**Thiamine monophosphate**

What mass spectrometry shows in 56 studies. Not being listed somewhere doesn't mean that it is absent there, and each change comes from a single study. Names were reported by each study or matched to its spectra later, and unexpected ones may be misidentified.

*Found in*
• liver (Mus musculus): 4 studies
• heart (Mus musculus): 4 studies
• blood serum (Mus musculus): 3 studies
• feces (Homo sapiens): 2 studies
• lung (Mus musculus): 2 studies
• kidney (Mus musculus): 2 studies
• cecal contents (Mus musculus): 2 studies
• frontal cortex (Mus musculus): 2 studies
• infected red blood cells (Plasmodium falciparum with Homo sapiens): 2 studies
• hippocampus (Rattus norvegicus): 2 studies
• right ventricle (Rattus norvegicus): 2 studies
• cultured cells (Saccharomyces cerevisiae): 2 studies
• skeletal muscle (Bos taurus): 1 study
• L1 larva (Caenorhabditis elegans): 1 study
• MDCK cells (Canis lupus familiaris): 1 study
• milk (Capra hircus): 1 study
• pancreas (Homo sapiens): 1 study
• blood plasma (Homo sapiens): 1 study
• cerebrospinal fluid (Homo sapiens): 1 study
• urine (Homo sapiens): 1 study
• esophagus (Homo sapiens): 1 study
• MIA PaCa-2 cells (Homo sapiens): 1 study
• MDA-MB-231 cells (Homo sapiens): 1 study
• PC-3 cells (Homo sapiens): 1 study
• feces (Mus musculus): 1 study
• feces (Mus musculus with Bacteroides acidifaciens): 1 study
• feces (Mus musculus with Clostridia): 1 study
• cecal contents (Mus musculus with Anaerostipes sp.): 1 study
• cecal contents (Mus musculus with Citrobacter portucalensis): 1 study
• brown adipose tissue (Mus musculus): 1 study
• hematopoietic stem and progenitor cells (Mus musculus): 1 study
• cecum (Mus musculus with microbial community): 1 study
• cerebrospinal fluid (Mus musculus): 1 study
• intestinal epithelial cells (Mus musculus): 1 study
• hypothalamus neurons (Mus musculus): 1 study
• cultured kidney cells (Mus musculus): 1 study
• embryonic liver (Mus musculus): 1 study
• embryonic cerebrospinal fluid (Mus musculus): 1 study
• colon mucosa (Mus musculus): 1 study
• extraocular muscle (Mus musculus): 1 study
• quadriceps muscle (Mus musculus): 1 study
• extensor digitorum longus muscle (Mus musculus): 1 study
• soleus muscle (Mus musculus): 1 study
• blood plasma (Rattus norvegicus): 1 study
• adult female worms (Schistosoma mansoni): 1 study
• small intestine contents (microbial community with Mus musculus): 1 study
• cecal contents (microbial community with Mus musculus): 1 study
• coastal seawater (microbial community): 1 study
• open ocean seawater (microbial community): 1 study
• seawater (microbial community): 1 study

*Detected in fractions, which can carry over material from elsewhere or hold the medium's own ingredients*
• egg, polar extract (Apis mellifera): 1 study

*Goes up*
• Bacteroides acidifaciens colonization vs germ-free — feces of germ-free C57BL/6 mice — 2.1× (n=4)
• Cox10 knockout vs Cox10 floxed control — liver of adult mice with AAV-mediated hepatocyte Cox10 deletion or floxed controls — 3.2× (n=5)
• ozone vs air, both on control water — lung tissue of adult male C57BL/6J mice — 2.5× (n=8)
• antibiotics vs control water, both in air — lung tissue of adult male C57BL/6J mice — 1.7× (n=7)

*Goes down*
• Citrobacter portucalensis mono-colonization vs germ-free — cecal contents of adult male Swiss Webster mice — 4.4× (n=8)
• Crohn's disease vs healthy controls — human feces — 1.9× (n=27)
• Dars2 knockout vs control, both Dars2 fl/fl mice given tamoxifen — intestinal epithelial cells from the proximal small intestine of adult Dars2 fl/fl mice — 1.5× (n=8)
• high-fat diet vs chow diet — liver of adult male C57BL/6 mice — 3.1× (n=4)
• intermittent fasting vs ad libitum feeding, in wild-type mice — liver of adult mice — 2.7× (n=4)
• adaptation to 25 uM cystine for 4 weeks vs control — human MiaPaCa-2 pancreatic cancer cells — 2.5× (n=3)
• pasture-finished vs grain-finished — cooked pectoralis profundus muscle of Black Angus cattle — 2.3× (n=18)